Title: EEF1D Eukaryotic translation elongation factor 1 delta in Felis catus

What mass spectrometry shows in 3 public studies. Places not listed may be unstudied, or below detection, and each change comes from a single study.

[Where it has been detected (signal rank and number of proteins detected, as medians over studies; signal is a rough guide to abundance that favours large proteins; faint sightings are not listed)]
• oocytes  no. 120 of 3200 (1 study)
• skeletal muscle  no. 630 of 2100 (1 study)
• heart  no. 320 of 530 (1 study)
• connective tissue  no. 880 of 1800 (1 study)